# Cytosol aminopeptidase-like protein (H671_1g2904) in Cricetulus griseus

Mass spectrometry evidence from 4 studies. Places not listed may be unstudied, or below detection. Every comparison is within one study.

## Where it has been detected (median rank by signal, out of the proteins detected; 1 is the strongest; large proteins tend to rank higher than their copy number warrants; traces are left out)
- CHO cells: #120 of 1100 (1 study)
- V79 cells: #180 of 2200 (1 study)
- CHO-K1 cells: #120 of 820 (2 studies, 79 to 170)